**Zebrafish BRF41 fibroblast nuclear proteins captured by telomeric TTAGGG DNA versus scrambled DNA**

Concatenated DNA oligonucleotides carrying telomeric TTAGGG repeats, or a scrambled control sequence, were biotinylated, bound to streptavidin beads and incubated with nuclear extract from the zebrafish fin fibroblast line BRF41. Proteins retained on each bait were then compared. Vertebrate telomeres are capped by the shelterin complex, and the transcription factor Zbtb48 (TZAP) binds telomeric repeats and limits telomere length in human cells.

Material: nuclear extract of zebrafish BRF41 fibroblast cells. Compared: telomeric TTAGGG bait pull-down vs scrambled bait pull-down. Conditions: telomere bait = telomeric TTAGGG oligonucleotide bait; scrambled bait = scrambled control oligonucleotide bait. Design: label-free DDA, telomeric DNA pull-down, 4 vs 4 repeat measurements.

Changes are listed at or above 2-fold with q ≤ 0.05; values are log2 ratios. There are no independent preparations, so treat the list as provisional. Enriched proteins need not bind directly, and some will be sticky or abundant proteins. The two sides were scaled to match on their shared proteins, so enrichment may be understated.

Of 1100 proteins tested, 28 were enriched.

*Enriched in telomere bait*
accs (1-aminocyclopropane-1-carboxylate synthase homolog (Arabidopsis)(non-functional)) [F1QMK2]: +7.1, 4/4 agree; zbtb10 (Zinc finger and BTB domain-containing 10) [A5PMB0]: +7.0, 4/4 agree; terf1 [F1R8I5]: +6.7, 4/4 agree; cbfb (Core-binding factor subunit beta) [Q98U16]: +5.8, 4/4 agree; runx2a [F1R272]: +4.8, 4/4 agree; hmbox1b [hmbox1b_WT]: +4.6, 4/4 agree; zgc:171459 [F1Q8G0]: +4.5, 4/4 agree; si:dkeyp-38g8.5 (Si:dkeyp-38g8.5) [B0S5X1]: +4.2, 4/4 agree; zbtb48 (Telomere zinc finger-associated protein) [E7FDZ5]: +4.1, 4/4 agree; hnrpkl (Heterogeneous nuclear ribonucleoprotein K) [B8JLJ8]: +3.7, 4/4 agree; recql [Q1LUY8]: +3.4, 4/4 agree; nr2f2 (COUP transcription factor 2) [Q91430]: +3.1, 4/4 agree; naif1 (Nuclear apoptosis-inducing factor 1) [B0S5D0]: +2.9, 4/4 agree; CABZ01085657.1 [E7F1W1]: +2.6, 4/4 agree; nr2f1a (Nuclear receptor subfamily 2 group F member 1-A) [Q06725]: +2.5, 4/4 agree.

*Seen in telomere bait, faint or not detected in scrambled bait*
zbtb8b (Zgc:110075 protein) [Q1LUJ6]: 4/4 replicates; pot1 (Protection of telomeres protein 1) [E7F0D5]: 4/4 replicates; dclre1b (5' exonuclease Apollo) [B0V2S2]: 4/4 replicates; zbtb8a (Zinc finger and BTB domain-containing 8A) [F1RE12]: 4/4 replicates; harbi2 (Putative nuclease HARBI1) [B0V362]: 4/4 replicates; tinf2 (TERF1 (TRF1)-interacting nuclear factor 2) [F1R9M2]: 4/4 replicates; zbtb7a (Zinc finger and BTB domain-containing protein 7A) [F1QKT2]: 4/4 replicates; si:dkeyp-110g5.4 (Si:dkeyp-110g5.4) [B0V2R9]: 4/4 replicates; acd (Zgc:193816 protein) [B3DGY9]: 4/4 replicates; nr2c2 [B0UXU0]: 4/4 replicates; gtf2ird1 [E7F1R4]: 4/4 replicates; harbi1 (Putative nuclease HARBI1) [Q6AZB8]: 4/4 replicates; CU424462.2 [E7F3V8]: 4/4 replicates.

Orthologs of the shelterin core (Terf1, Tinf2, Pot1 and Acd) and the shelterin-associated nuclease Dclre1b (Apollo) sit at the top, together with direct telomere-binding zinc-finger and homeobox proteins such as Zbtb10, Zbtb48 and Hmbox1b. The Runx2a–Cbfb pair and the orphan nuclear receptors Nr2f1a, Nr2f2 and Nr2c2 are also strongly enriched. This assay measures binding to naked telomeric DNA in a cell extract, so enrichment does not by itself show that a protein sits at telomeres in living cells.